GLYMA_07G206800 (Cysteine synthase) in Glycine max [A0A0R0J5W4]

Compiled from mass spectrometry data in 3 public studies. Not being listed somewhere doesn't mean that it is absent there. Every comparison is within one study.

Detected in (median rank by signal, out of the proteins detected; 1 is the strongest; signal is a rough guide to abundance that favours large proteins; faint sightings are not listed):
- leaf (Glycine max with Tetranychus urticae) — rank 370 of 840 (1 study)
- leaf — rank 1300 of 4000 (2 studies, 390 to 2100)
- root — rank 2600 of 5500 (1 study)